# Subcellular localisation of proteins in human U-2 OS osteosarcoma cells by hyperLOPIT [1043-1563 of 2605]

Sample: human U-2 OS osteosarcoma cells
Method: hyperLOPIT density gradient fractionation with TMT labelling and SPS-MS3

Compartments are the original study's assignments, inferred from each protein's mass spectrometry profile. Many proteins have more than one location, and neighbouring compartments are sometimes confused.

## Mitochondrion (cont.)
LACTB2 (Endoribonuclease LACTB2); LARS2 (Leucine--tRNA ligase, mitochondrial); LBR (Delta(14)-sterol reductase LBR): UniProt's location: nucleus and endoplasmic reticulum; LEMD3 (Inner nuclear membrane protein Man1): UniProt's location: nucleus; LETM1 (Mitochondrial proton/calcium exchanger protein); LMNB2 (Lamin-B2): UniProt's location: nucleus; LONP1 (Lon protease homolog, mitochondrial); LRPPRC (Leucine-rich PPR motif-containing protein, mitochondrial); MACROD1 (ADP-ribose glycohydrolase MACROD1): UniProt's location: nucleus; MALSU1 (Mitochondrial assembly of ribosomal large subunit protein 1); MAOA (Amine oxidase [flavin-containing] A); MAOB (Amine oxidase [flavin-containing] B); MCAT (Malonyl-CoA-acyl carrier protein transacylase, mitochondrial); MCCC1 (Methylcrotonoyl-CoA carboxylase subunit alpha, mitochondrial); MCCC2 (Methylcrotonoyl-CoA carboxylase beta chain, mitochondrial); MCEE (Methylmalonyl-CoA epimerase, mitochondrial); MCU (Calcium uniporter protein, mitochondrial); MDH2 (Malate dehydrogenase, mitochondrial); ME2 (NAD-dependent malic enzyme, mitochondrial); MECR (Enoyl-[acyl-carrier-protein] reductase, mitochondrial); METTL15 (12S rRNA N(4)-cytidine methyltransferase METTL15); METTL17 (Ribosome assembly protein METTL17, mitochondrial).
MFN1 (Mitofusin-1); MFN2 (Mitofusin-2); MGME1 (Mitochondrial genome maintenance exonuclease 1); MGST3 (Glutathione S-transferase 3, mitochondrial); MICU1 (Calcium uptake protein 1, mitochondrial); MICU2 (Calcium uptake protein 2, mitochondrial); MIPEP (Mitochondrial intermediate peptidase); MIX23 (Protein MIX23); MLYCD (Malonyl-CoA decarboxylase, mitochondrial); MMAB (Corrinoid adenosyltransferase MMAB); MMUT (Methylmalonyl-CoA mutase, mitochondrial); MOCS1 (Molybdenum cofactor biosynthesis protein 1); MRM1 (rRNA methyltransferase 1, mitochondrial); MRM2 (rRNA methyltransferase 2, mitochondrial); MRM3 (rRNA methyltransferase 3, mitochondrial); MRPL1 (Large ribosomal subunit protein uL1m); MRPL10 (Large ribosomal subunit protein uL10m); MRPL11 (Large ribosomal subunit protein uL11m); MRPL12 (Large ribosomal subunit protein bL12m); MRPL13 (Large ribosomal subunit protein uL13m); MRPL15 (Large ribosomal subunit protein uL15m); MRPL16 (Large ribosomal subunit protein uL16m).
MRPL17 (Large ribosomal subunit protein bL17m); MRPL18 (Large ribosomal subunit protein uL18m); MRPL19 (Large ribosomal subunit protein bL19m); MRPL2 (Large ribosomal subunit protein uL2m); MRPL20 (Large ribosomal subunit protein bL20m); MRPL21 (Large ribosomal subunit protein bL21m); MRPL22 (Large ribosomal subunit protein uL22m); MRPL24 (Large ribosomal subunit protein uL24m); MRPL27 (Large ribosomal subunit protein bL27m); MRPL28 (Large ribosomal subunit protein bL28m); MRPL3 (Large ribosomal subunit protein uL3m); MRPL30 (Large ribosomal subunit protein uL30m); MRPL32 (Large ribosomal subunit protein bL32m); MRPL34 (Large ribosomal subunit protein bL34m); MRPL37 (Large ribosomal subunit protein mL37); MRPL38 (Large ribosomal subunit protein mL38); MRPL39 (Large ribosomal subunit protein mL39); MRPL4 (Large ribosomal subunit protein uL4m); MRPL40 (Large ribosomal subunit protein mL40); MRPL41 (Large ribosomal subunit protein mL41); MRPL43 (Large ribosomal subunit protein mL43); MRPL44 (Large ribosomal subunit protein mL44).
MRPL45 (Large ribosomal subunit protein mL45); MRPL46 (Large ribosomal subunit protein mL46); MRPL47 (Large ribosomal subunit protein uL29m); MRPL48 (Large ribosomal subunit protein mL48); MRPL49 (Large ribosomal subunit protein mL49); MRPL50 (Large ribosomal subunit protein mL50); MRPL53 (Large ribosomal subunit protein mL53); MRPL55 (Large ribosomal subunit protein mL55); MRPL58 (Large ribosomal subunit protein mL62); MRPL9 (Large ribosomal subunit protein bL9m); MRPS10 (Small ribosomal subunit protein uS10m); MRPS11 (Small ribosomal subunit protein uS11m); MRPS12 (Small ribosomal subunit protein uS12m); MRPS15 (Small ribosomal subunit protein uS15m); MRPS16 (Small ribosomal subunit protein bS16m); MRPS17 (Small ribosomal subunit protein uS17m); MRPS18A (Large ribosomal subunit protein mL66); MRPS18B (Small ribosomal subunit protein mS40); MRPS2 (Small ribosomal subunit protein uS2m); MRPS21 (Small ribosomal subunit protein bS21m); MRPS22 (Small ribosomal subunit protein mS22); MRPS23 (Small ribosomal subunit protein mS23).
MRPS25 (Small ribosomal subunit protein mS25); MRPS26 (Small ribosomal subunit protein mS26); MRPS27 (Small ribosomal subunit protein mS27); MRPS28 (Small ribosomal subunit protein bS1m); MRPS30 (Large ribosomal subunit protein mL65); MRPS31 (Small ribosomal subunit protein mS31); MRPS34 (Small ribosomal subunit protein mS34); MRPS35 (Small ribosomal subunit protein mS35); MRPS5 (Small ribosomal subunit protein uS5m); MRPS6 (Small ribosomal subunit protein bS6m); MRPS7 (Small ribosomal subunit protein uS7m); MRPS9 (Small ribosomal subunit protein uS9m); MRRF (Ribosome-recycling factor, mitochondrial); MSRB2 (Methionine-R-sulfoxide reductase B2, mitochondrial); MT-CO2 (Cytochrome c oxidase subunit 2); MTARC2 (Mitochondrial amidoxime reducing component 2); MTCH1 (Mitochondrial carrier homolog 1); MTCH2 (Mitochondrial carrier homolog 2); MTERF4 (Transcription termination factor 4, mitochondrial); MTFP1 (Mitochondrial fission process protein 1); MTG1 (Mitochondrial ribosome-associated GTPase 1); MTHFD1L (Monofunctional C1-tetrahydrofolate synthase, mitochondrial).
MTHFD2 (Bifunctional methylenetetrahydrofolate dehydrogenase/cyclohydrolase, mitochondrial); MTIF2 (Translation initiation factor IF-2, mitochondrial); MTIF3 (Translation initiation factor IF-3, mitochondrial); MTNAP1 (Mitochondrial nucleoid-associated protein 1); MTO1 (5-taurinomethyluridine-[tRNA] synthase subunit MTO1, mitochondrial); MTPAP (Poly(A) RNA polymerase, mitochondrial); MTRF1L (Peptide chain release factor 1-like, mitochondrial); MTX1 (Metaxin-1); MTX2 (Metaxin-2); MUL1 (Mitochondrial ubiquitin ligase activator of NFKB 1); MYO19 (Unconventional myosin-XIX); NADK2 (NAD kinase 2, mitochondrial); NARS2 (Asparaginyl-tRNA synthetase); NDUFA10 (NADH dehydrogenase [ubiquinone] 1 alpha subcomplex subunit 10, mitochondrial); NDUFA11 (NADH dehydrogenase [ubiquinone] 1 alpha subcomplex subunit 11); NDUFA12 (NADH dehydrogenase [ubiquinone] 1 alpha subcomplex subunit 12); NDUFA13 (NADH dehydrogenase [ubiquinone] 1 alpha subcomplex subunit 13); NDUFA2 (NADH dehydrogenase [ubiquinone] 1 alpha subcomplex subunit 2); NDUFA5 (NADH dehydrogenase [ubiquinone] 1 alpha subcomplex subunit 5); NDUFA6 (NADH dehydrogenase [ubiquinone] 1 alpha subcomplex subunit 6); NDUFA7 (NADH dehydrogenase [ubiquinone] 1 alpha subcomplex subunit 7); NDUFA9 (NADH dehydrogenase [ubiquinone] 1 alpha subcomplex subunit 9, mitochondrial).
NDUFAF2 (NADH dehydrogenase [ubiquinone] 1 alpha subcomplex assembly factor 2); NDUFAF3 (NADH dehydrogenase [ubiquinone] 1 alpha subcomplex assembly factor 3); NDUFAF4 (NADH dehydrogenase [ubiquinone] 1 alpha subcomplex assembly factor 4); NDUFAF7 (Protein arginine methyltransferase NDUFAF7, mitochondrial); NDUFB1 (NADH dehydrogenase [ubiquinone] 1 beta subcomplex subunit 1); NDUFB10 (NADH dehydrogenase [ubiquinone] 1 beta subcomplex subunit 10); NDUFB4 (NADH dehydrogenase [ubiquinone] 1 beta subcomplex subunit 4); NDUFB6 (NADH dehydrogenase [ubiquinone] 1 beta subcomplex subunit 6); NDUFB7 (NADH dehydrogenase [ubiquinone] 1 beta subcomplex subunit 7); NDUFB8 (NADH dehydrogenase [ubiquinone] 1 beta subcomplex subunit 8, mitochondrial); NDUFB9 (NADH dehydrogenase [ubiquinone] 1 beta subcomplex subunit 9); NDUFC2 (NADH dehydrogenase [ubiquinone] 1 subunit C2); NDUFS1 (NADH-ubiquinone oxidoreductase 75 kDa subunit, mitochondrial); NDUFS2 (NADH dehydrogenase [ubiquinone] iron-sulfur protein 2, mitochondrial); NDUFS3 (NADH dehydrogenase [ubiquinone] iron-sulfur protein 3, mitochondrial); NDUFS4 (NADH dehydrogenase [ubiquinone] iron-sulfur protein 4, mitochondrial); NDUFS6 (NADH dehydrogenase [ubiquinone] iron-sulfur protein 6, mitochondrial); NDUFS7 (NADH dehydrogenase [ubiquinone] iron-sulfur protein 7, mitochondrial); NDUFS8 (NADH dehydrogenase [ubiquinone] iron-sulfur protein 8, mitochondrial); NDUFV1 (NADH dehydrogenase [ubiquinone] flavoprotein 1, mitochondrial); NDUFV2 (NADH dehydrogenase [ubiquinone] flavoprotein 2, mitochondrial); NDUFV3 (NADH dehydrogenase [ubiquinone] flavoprotein 3, mitochondrial).
NFS1 (Cysteine desulfurase); NFU1 (NFU1 iron-sulfur cluster scaffold homolog, mitochondrial); NGRN (Neugrin); NIPSNAP1 (Protein NipSnap homolog 1); NIPSNAP2 (Protein NipSnap homolog 2); NIPSNAP3A (Protein NipSnap homolog 3A): UniProt's location: cytoplasm and cytosol; NLN (Neurolysin, mitochondrial); NME4 (Nucleoside diphosphate kinase, mitochondrial); NME6 (Nucleoside diphosphate kinase 6); NNT (NAD(P) transhydrogenase, mitochondrial); NOA1 (Nitric oxide-associated protein 1); NRM (Nurim): UniProt's location: nucleus; NSUN4 (5-cytosine rRNA methyltransferase NSUN4); NT5DC2 (5'-nucleotidase domain-containing protein 2): UniProt's location: cytoplasm; NT5DC3 (5'-nucleotidase domain-containing protein 3); NUBPL (Iron-sulfur cluster transfer protein NUBPL); NUDT19 (Acyl-coenzyme A diphosphatase NUDT19): UniProt's location: peroxisome; NUDT8 (Mitochondrial coenzyme A diphosphatase NUDT8); NUP210 (Nuclear pore membrane glycoprotein 210): UniProt's location: nucleus and nuclear pore complex; OAT (Ornithine aminotransferase, mitochondrial); OCIAD1 (OCIA domain-containing protein 1): UniProt's location: endosome; OCIAD2 (OCIA domain-containing protein 2).
OGDH (2-oxoglutarate dehydrogenase complex component E1); OGDHL (2-oxoglutarate dehydrogenase-like, mitochondrial); OPA1 (Dynamin-like GTPase OPA1, mitochondrial); OSGEPL1 (tRNA N6-adenosine threonylcarbamoyltransferase, mitochondrial); OXA1L (Mitochondrial inner membrane protein OXA1L); OXCT1 (Succinyl-CoA:3-ketoacid coenzyme A transferase 1, mitochondrial); OXSM (3-oxoacyl-[acyl-carrier-protein] synthase, mitochondrial); PARS2 (Probable proline--tRNA ligase, mitochondrial); PC (Pyruvate carboxylase, mitochondrial); PCCA (Propionyl-CoA carboxylase alpha chain, mitochondrial); PCCB (Propionyl-CoA carboxylase beta chain, mitochondrial); PCK2 (Phosphoenolpyruvate carboxykinase [GTP], mitochondrial); PDHA1 (Pyruvate dehydrogenase E1 component subunit alpha, somatic form, mitochondrial); PDHB (Pyruvate dehydrogenase E1 component subunit beta, mitochondrial); PDHX (Pyruvate dehydrogenase protein X component, mitochondrial); PDK2 ([Pyruvate dehydrogenase (acetyl-transferring)] kinase isozyme 2, mitochondrial); PDK3 ([Pyruvate dehydrogenase (acetyl-transferring)] kinase isozyme 3, mitochondrial); PDP1 ([Pyruvate dehydrogenase [acetyl-transferring]]-phosphatase 1, mitochondrial); PDPR (Pyruvate dehydrogenase phosphatase regulatory subunit, mitochondrial); PDSS2 (All trans-polyprenyl-diphosphate synthase PDSS2); PGAM5 (Serine/threonine-protein phosphatase PGAM5, mitochondrial); PHB1 (Prohibitin 1).
PHB2 (Prohibitin-2); PITRM1 (Presequence protease, mitochondrial); PLGRKT (Plasminogen receptor (KT)): UniProt's location: cell membrane; PMPCA (Mitochondrial-processing peptidase subunit alpha); PMPCB (Mitochondrial-processing peptidase subunit beta); PNPLA8 (Calcium-independent phospholipase A2-gamma); PNPT1 (Polyribonucleotide nucleotidyltransferase 1, mitochondrial); POLDIP2 (Polymerase delta-interacting protein 2); POLG (DNA polymerase subunit gamma-1); POLG2 (DNA polymerase subunit gamma-2); POLRMT (DNA-directed RNA polymerase, mitochondrial); PPA2 (Inorganic pyrophosphatase 2, mitochondrial); PPIF (Peptidyl-prolyl cis-trans isomerase F, mitochondrial); PPOX (Protoporphyrinogen oxidase); PRDX3 (Thioredoxin-dependent peroxide reductase, mitochondrial); PRDX5 (Peroxiredoxin-5, mitochondrial); PRORP (Mitochondrial ribonuclease P catalytic subunit); PTCD1 (Pentatricopeptide repeat-containing protein 1, mitochondrial); PTCD3 (Small ribosomal subunit protein mS39); PTGES2 (Prostaglandin E synthase 2): UniProt's location: Golgi and cytoplasm; PTGR3 (Prostaglandin reductase 3): UniProt's location: peroxisome; PTRH1 (Peptidyl-tRNA hydrolase).
PUS1 (Pseudouridylate synthase 1 homolog); PYCR1 (Pyrroline-5-carboxylate reductase 1, mitochondrial); PYCR2 (Pyrroline-5-carboxylate reductase 2); RARS2 (Probable arginine--tRNA ligase, mitochondrial); RCC1L (RCC1-like G exchanging factor-like protein); RHOT1 (Mitochondrial Rho GTPase 1); RHOT2 (Mitochondrial Rho GTPase 2); RMDN1 (Regulator of microtubule dynamics protein 1): UniProt's location: cytoplasm and cytoskeleton; RMDN3 (Regulator of microtubule dynamics protein 3); RMND1 (Required for meiotic nuclear division protein 1 homolog); RPUSD4 (Pseudouridylate synthase RPUSD4, mitochondrial); RTN4IP1 (NAD(P)H oxidoreductase RTN4IP1, mitochondrial); SAMM50 (Sorting and assembly machinery component 50 homolog); SARDH (Sarcosine dehydrogenase, mitochondrial); SARS2 (Serine--tRNA ligase, mitochondrial); SCO2 (Protein SCO2 homolog, mitochondrial); SDHA (Succinate dehydrogenase [ubiquinone] flavoprotein subunit, mitochondrial); SDHAF2 (Succinate dehydrogenase assembly factor 2, mitochondrial); SDHB (Succinate dehydrogenase [ubiquinone] iron-sulfur subunit, mitochondrial); SFXN1 (Sideroflexin-1); SFXN2 (Sideroflexin-2); SFXN3 (Sideroflexin-3).
SFXN4 (Sideroflexin-4); SFXN5 (Sideroflexin-5); SHMT2 (Serine hydroxymethyltransferase, mitochondrial); SIRT3 (NAD-dependent protein deacetylase sirtuin-3, mitochondrial); SLC25A1 (Tricarboxylate transport protein, mitochondrial); SLC25A10 (Mitochondrial dicarboxylate carrier); SLC25A11 (Mitochondrial 2-oxoglutarate/malate carrier protein); SLC25A12 (Electrogenic aspartate/glutamate antiporter SLC25A12, mitochondrial); SLC25A13 (Electrogenic aspartate/glutamate antiporter SLC25A13, mitochondrial); SLC25A15 (Mitochondrial ornithine transporter 1); SLC25A19 (Mitochondrial thiamine pyrophosphate carrier); SLC25A20 (Mitochondrial carnitine/acylcarnitine carrier protein); SLC25A22 (Mitochondrial glutamate carrier 1); SLC25A24 (Mitochondrial adenyl nucleotide antiporter SLC25A24); SLC25A3 (Solute carrier family 25 member 3); SLC25A32 (Solute carrier family 25 member 32); SLC25A4 (ADP/ATP translocase 1); SLC25A5 (ADP/ATP translocase 2); SLC25A6 (ADP/ATP translocase 3); SLC30A9 (Proton-coupled zinc antiporter SLC30A9, mitochondrial); SLIRP (SRA stem-loop-interacting RNA-binding protein, mitochondrial); SOD2 (Superoxide dismutase [Mn], mitochondrial).
SPATA20 (Spermatogenesis-associated protein 20): UniProt's location: secreted; SPG7 (Mitochondrial inner membrane m-AAA protease component paraplegin); SPRYD4 (SPRY domain-containing protein 4); SQOR (Sulfide:quinone oxidoreductase, mitochondrial); SSBP1 (Single-stranded DNA-binding protein, mitochondrial); STOML2 (Stomatin-like protein 2, mitochondrial); SUCLA2 (Succinate--CoA ligase [ADP-forming] subunit beta, mitochondrial); SUCLG1 (Succinate--CoA ligase [ADP/GDP-forming] subunit alpha, mitochondrial); SUCLG2 (Succinate--CoA ligase [GDP-forming] subunit beta, mitochondrial); SUN1 (SUN domain-containing protein 1): UniProt's location: nucleus; SUN2 (SUN domain-containing protein 2): UniProt's location: nucleus and endosome membrane; SUOX (Sulfite oxidase, mitochondrial); SUPV3L1 (ATP-dependent RNA helicase SUPV3L1, mitochondrial); SURF1 (Surfeit locus protein 1); SYNE2 (Nesprin-2); SYNJ2BP (Synaptojanin-2-binding protein); TACO1 (Translational activator of cytochrome c oxidase 1); TAMM41 (Phosphatidate cytidylyltransferase, mitochondrial); TARS2 (Threonine--tRNA ligase, mitochondrial); TBRG4 (FAST kinase domain-containing protein 4); TDRKH (Tudor and KH domain-containing protein); TEFM (Transcription elongation factor, mitochondrial).
TFAM (Transcription factor A, mitochondrial); TFB1M (Dimethyladenosine transferase 1, mitochondrial); TFB2M (Dimethyladenosine transferase 2, mitochondrial); THNSL1 (Threonine synthase-like 1); TIMM10 (Mitochondrial import inner membrane translocase subunit Tim10); TIMM10B (Mitochondrial import inner membrane translocase subunit Tim10 B); TIMM13 (Mitochondrial import inner membrane translocase subunit Tim13); TIMM17B (Mitochondrial import inner membrane translocase subunit Tim17-B); TIMM21 (Mitochondrial import inner membrane translocase subunit Tim21); TIMM23 (Mitochondrial import inner membrane translocase subunit Tim23); TIMM29 (Mitochondrial import inner membrane translocase subunit Tim29); TIMM44 (Mitochondrial import inner membrane translocase subunit TIM44); TIMM8B (Mitochondrial import inner membrane translocase subunit Tim8 B); TIMM9 (Mitochondrial import inner membrane translocase subunit Tim9); TK2 (Thymidine kinase 2, mitochondrial); TMEM126A (Transmembrane protein 126A); TMEM160 (Transmembrane protein 160); TMEM201 (Transmembrane protein 201): UniProt's location: nucleus and cytoplasm; TMEM209 (Transmembrane protein 209): UniProt's location: membrane and nucleus; TMEM223 (Transmembrane protein 223); TMEM65 (Transmembrane protein 65); TMEM70 (Transmembrane protein 70, mitochondrial).
TMLHE (Trimethyllysine dioxygenase, mitochondrial); TOMM22 (Mitochondrial import receptor subunit TOM22 homolog); TOMM40 (Mitochondrial import receptor subunit TOM40 homolog); TOMM70 (Mitochondrial import receptor subunit TOM70); TRABD (TraB domain-containing protein); TRAP1 (Heat shock protein 75 kDa, mitochondrial); TRMT10C (tRNA methyltransferase 10 homolog C); TRMT61B (tRNA (adenine(58)-N(1))-methyltransferase, mitochondrial); TRMU (Mitochondrial tRNA-specific 2-thiouridylase 1); TRNT1 (CCA tRNA nucleotidyltransferase 1, mitochondrial); TRUB2 (Pseudouridylate synthase TRUB2, mitochondrial); TSFM (Elongation factor Ts, mitochondrial); TST (Thiosulfate sulfurtransferase); TUFM (Elongation factor Tu, mitochondrial); TXNRD2 (Thioredoxin reductase 2, mitochondrial); UQCRB (Cytochrome b-c1 complex subunit 7); UQCRC1 (Cytochrome b-c1 complex subunit 1, mitochondrial); UQCRC2 (Cytochrome b-c1 complex subunit 2, mitochondrial); UQCRFS1 (Cytochrome b-c1 complex subunit Rieske, mitochondrial); UQCRH (Cytochrome b-c1 complex subunit 6, mitochondrial); UQCRQ (Cytochrome b-c1 complex subunit 8); VARS2 (Valine--tRNA ligase, mitochondrial).
VDAC1 (Non-selective voltage-gated ion channel VDAC1); VDAC2 (Non-selective voltage-gated ion channel VDAC2); VDAC3 (Non-selective voltage-gated ion channel VDAC3); VWA8 (von Willebrand factor A domain-containing protein 8); WARS2 (Tryptophan--tRNA ligase, mitochondrial); XPNPEP3 (Xaa-Pro aminopeptidase 3); YARS2 (Tyrosine--tRNA ligase, mitochondrial); YME1L1 (ATP-dependent zinc metalloprotease YME1L1).

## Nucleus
AATF (Protein AATF); ABT1 (Activator of basal transcription 1); ACTL6A (Actin-like protein 6A); ACTR5 (Actin-related protein 5); ACTR8 (Actin-related protein 8); ADAR (Double-stranded RNA-specific adenosine deaminase); ADD1 (Alpha-adducin): UniProt's location: cytoplasm and cytoskeleton; ADD3 (Gamma-adducin): UniProt's location: cytoplasm and cytoskeleton; ADNP (Activity-dependent neuroprotector homeobox protein); AFF4 (AF4/FMR2 family member 4); AHDC1 (Transcription factor Gibbin); AKAP17A (A-kinase anchor protein 17A); AKAP8 (A-kinase anchor protein 8); AKAP8L (A-kinase anchor protein 8-like); ALDH16A1 (Aldehyde dehydrogenase family 16 member A1); ALKBH5 (RNA demethylase ALKBH5); ALYREF (THO complex subunit 4); ANAPC1 (Anaphase-promoting complex subunit 1); ANAPC5 (Anaphase-promoting complex subunit 5); APOBEC3B (DNA dC->dU-editing enzyme APOBEC-3B); AQR (RNA helicase aquarius); ARGLU1 (Arginine and glutamate-rich protein 1); ARID1A (AT-rich interactive domain-containing protein 1A); ARID1B (AT-rich interactive domain-containing protein 1B); ARID5B (AT-rich interactive domain-containing protein 5B); ASCC1 (Activating signal cointegrator 1 complex subunit 1).
ASH2L (Set1/Ash2 histone methyltransferase complex subunit ASH2); ATXN2 (Ataxin-2): UniProt's location: cytoplasm; ATXN2L (Ataxin-2-like protein); AURKA (Aurora kinase A): UniProt's location: cytoplasm and cytoskeleton; AUTS2 (Autism susceptibility gene 2 protein); BACH1 (Transcription regulator protein BACH1); BBX (HMG box transcription factor BBX); BCAS2 (Pre-mRNA-splicing factor SPF27); BEND3 (BEN domain-containing protein 3); BMI1 (Polycomb complex protein BMI-1); BMS1 (Ribosome biogenesis protein BMS1 homolog); BOD1L1 (Biorientation of chromosomes in cell division protein 1-like 1); BOP1 (Ribosome biogenesis protein BOP1); BPTF (Nucleosome-remodeling factor subunit BPTF); BRCC3 (Lys-63-specific deubiquitinase BRCC36); BRD3 (Bromodomain-containing protein 3); BRD4 (Bromodomain-containing protein 4); BRIX1 (Ribosome biogenesis protein BRX1 homolog); BUB3 (Mitotic checkpoint protein BUB3); BUD13 (BUD13 homolog); BUD31 (Protein BUD31 homolog); BYSL (Bystin); C18orf21 (UPF0711 protein C18orf21); C19orf47 (Uncharacterized protein C19orf47); C19orf53 (Leydig cell tumor 10 kDa protein homolog); C1orf174 (UPF0688 protein C1orf174).
C2orf49 (Ashwin); C9orf78 (Splicing factor C9orf78); CACTIN (Splicing factor Cactin); CBX1 (Chromobox protein homolog 1); CBX3 (Chromobox protein homolog 3); CBX4 (E3 SUMO-protein ligase CBX4); CCAR1 (Cell division cycle and apoptosis regulator protein 1): UniProt's location: cytoplasm and perinuclear region; CCDC137 (Coiled-coil domain-containing protein 137); CCDC86 (Coiled-coil domain-containing protein 86); CCDC9 (Coiled-coil domain-containing protein 9); CCDC9B (Coiled-coil domain-containing protein 9B); CCNK (Cyclin-K); CCNT1 (Cyclin-T1); CD2BP2 (CD2 antigen cytoplasmic tail-binding protein 2); CDC16 (Cell division cycle protein 16 homolog): UniProt's location: cytoplasm and cytoskeleton; CDC23 (Cell division cycle protein 23 homolog); CDC26 (Anaphase-promoting complex subunit CDC26); CDC27 (Cell division cycle protein 27 homolog); CDC40 (Pre-mRNA-processing factor 17); CDC5L (Cell division cycle 5-like protein); CDC73 (Parafibromin); CDCA2 (Cell division cycle-associated protein 2); CDK10 (Cyclin-dependent kinase 10): UniProt's location: cytoplasm and cytoskeleton; CDK12 (Cyclin-dependent kinase 12); CDK9 (Cyclin-dependent kinase 9); CDKN2AIP (CDKN2A-interacting protein).
CDKN2AIPNL (CDKN2AIP N-terminal-like protein); CEBPB (CCAAT/enhancer-binding protein beta); CEBPZ (CCAAT/enhancer-binding protein zeta); CEP41 (Centrosomal protein of 41 kDa): UniProt's location: cytoplasm and cytoskeleton; CFAP20 (Cilia- and flagella-associated protein 20); CGGBP1 (CGG triplet repeat-binding protein 1); CHAF1A (Chromatin assembly factor 1 subunit A); CHAF1B (Chromatin assembly factor 1 subunit B); CHAMP1 (Chromosome alignment-maintaining phosphoprotein 1); CHD1 (Chromodomain-helicase-DNA-binding protein 1); CHD2 (Chromodomain-helicase-DNA-binding protein 2); CHD3 (Chromodomain-helicase-DNA-binding protein 3); CHD4 (Chromodomain-helicase-DNA-binding protein 4); CHD8 (Chromodomain-helicase-DNA-binding protein 8); CHERP (Calcium homeostasis endoplasmic reticulum protein): UniProt's location: cytoplasm and perinuclear region; CHLSN (Protein cholesin): UniProt's location: secreted; CHTF18 (Chromosome transmission fidelity protein 18 homolog); CHTOP (Chromatin target of PRMT1 protein); CIZ1 (Cip1-interacting zinc finger protein); CLASRP (CLK4-associating serine/arginine rich protein); CLK2 (Dual specificity protein kinase CLK2); CLK3 (Dual specificity protein kinase CLK3); CMSS1 (Protein CMSS1); CMTR1 (Cap-specific mRNA (nucleoside-2'-O-)-methyltransferase 1); COIL (Coilin); CPSF1 (Cleavage and polyadenylation specificity factor subunit 1).
CPSF2 (Cleavage and polyadenylation specificity factor subunit 2); CPSF3 (Cleavage and polyadenylation specificity factor subunit 3); CPSF4 (Cleavage and polyadenylation specificity factor subunit 4); CPSF6 (Cleavage and polyadenylation specificity factor subunit 6); CPSF7 (Cleavage and polyadenylation specificity factor subunit 7); CREBBP (CREB-binding protein); CRIPT (Cysteine-rich PDZ-binding protein): UniProt's location: cytoplasm and synapse; CRNKL1 (Crooked neck-like protein 1); CSTF1 (Cleavage stimulation factor subunit 1); CSTF2 (Cleavage stimulation factor subunit 2); CSTF2T (Cleavage stimulation factor subunit 2 tau variant); CSTF3 (Cleavage stimulation factor subunit 3); CTBP2 (C-terminal-binding protein 2); CTCF (Transcriptional repressor CTCF); CTR9 (RNA polymerase-associated protein CTR9 homolog); CUL4A (Cullin-4A); CUL4B (Cullin-4B); CWC22 (Pre-mRNA-splicing factor CWC22 homolog); CWF19L1 (CWF19-like protein 1); CWF19L2 (CWF19-like protein 2); CXXC1 (CXXC-type zinc finger protein 1); DAZAP1 (DAZ-associated protein 1); DCAF13 (DDB1- and CUL4-associated factor 13); DCAF7 (DDB1- and CUL4-associated factor 7); DCP1A (mRNA-decapping enzyme 1A); DCP2 (m7GpppN-mRNA hydrolase).
DDB1 (DNA damage-binding protein 1); DDX1 (ATP-dependent RNA helicase DDX1); DDX10 (Probable ATP-dependent RNA helicase DDX10); DDX18 (ATP-dependent RNA helicase DDX18); DDX20 (Probable ATP-dependent RNA helicase DDX20); DDX21 (Nucleolar RNA helicase 2); DDX23 (Probable ATP-dependent RNA helicase DDX23); DDX24 (ATP-dependent RNA helicase DDX24); DDX27 (Probable ATP-dependent RNA helicase DDX27); DDX39A (ATP-dependent RNA helicase DDX39A); DDX39B (Spliceosome RNA helicase DDX39B); DDX3X (ATP-dependent RNA helicase DDX3X); DDX41 (Probable ATP-dependent RNA helicase DDX41); DDX42 (ATP-dependent RNA helicase DDX42); DDX46 (Probable ATP-dependent RNA helicase DDX46); DDX47 (Probable ATP-dependent RNA helicase DDX47); DDX5 (Probable ATP-dependent RNA helicase DDX5); DDX50 (ATP-dependent RNA helicase DDX50); DDX51 (ATP-dependent RNA helicase DDX51); DDX52 (Probable ATP-dependent RNA helicase DDX52); DDX55 (ATP-dependent RNA helicase DDX55); DDX56 (Probable ATP-dependent RNA helicase DDX56); DERA (Deoxyribose-phosphate aldolase); DHX15 (ATP-dependent RNA helicase DHX15); DHX16 (Pre-mRNA-splicing factor ATP-dependent RNA helicase DHX16); DHX33 (ATP-dependent RNA helicase DHX33).
DHX35 (Probable ATP-dependent RNA helicase DHX35); DHX36 (ATP-dependent DNA/RNA helicase DHX36); DHX37 (Probable ATP-dependent RNA helicase DHX37); DHX38 (Pre-mRNA-splicing factor ATP-dependent RNA helicase PRP16); DHX40 (Probable ATP-dependent RNA helicase DHX40); DHX8 (ATP-dependent RNA helicase DHX8); DHX9 (ATP-dependent RNA helicase A); DIDO1 (Death-inducer obliterator 1); DIMT1 (Dimethyladenosine transferase); DIS3 (Exosome complex exonuclease RRP44); DKC1 (H/ACA ribonucleoprotein complex subunit DKC1); DNAJC17 (DnaJ homolog subfamily C member 17); DNAJC2 (DnaJ homolog subfamily C member 2); DNAJC8 (DnaJ homolog subfamily C member 8); DNMT3A (DNA (cytosine-5)-methyltransferase 3A); DNTTIP1 (Deoxynucleotidyltransferase terminal-interacting protein 1); DNTTIP2 (Deoxynucleotidyltransferase terminal-interacting protein 2); DPF2 (Zinc finger protein ubi-d4); DPY30 (Protein dpy-30 homolog); DYNLL2 (Dynein light chain 2, cytoplasmic): UniProt's location: cytoplasm and cytoskeleton; EBNA1BP2 (Probable rRNA-processing protein EBP2); EDC3 (Enhancer of mRNA-decapping protein 3): UniProt's location: cytoplasm and p-body; EDC4 (Enhancer of mRNA-decapping protein 4); EFTUD2 (116 kDa U5 small nuclear ribonucleoprotein component); EHMT2 (Histone-lysine N-methyltransferase EHMT2); EIF1AX (Eukaryotic translation initiation factor 1A, X-chromosomal): UniProt's location: cytoplasm.
EIF1B (Eukaryotic translation initiation factor 1b).